== CTHT_0046380 Serine/threonine-protein kinase TOR in Chaetomium thermophilum ==

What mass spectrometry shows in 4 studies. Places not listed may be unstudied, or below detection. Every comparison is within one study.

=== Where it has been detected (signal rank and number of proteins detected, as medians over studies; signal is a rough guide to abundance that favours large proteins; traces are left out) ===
- cultured cells  #480 of 5000 (1 study)
- mycelium  #560 of 3700 (1 study)

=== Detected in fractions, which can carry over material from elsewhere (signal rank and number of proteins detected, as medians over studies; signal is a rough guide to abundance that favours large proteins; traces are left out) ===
- cultured cells, high-molecular-weight SEC fractions  #760 of 3000 (1 study)

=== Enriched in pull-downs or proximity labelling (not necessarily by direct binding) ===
- Naa15 pull-down vs untagged wild-type control [IgG-Sepharose TAP pull-outs from mycelium of Chaetomium thermophilum]: 2.6× (n=3)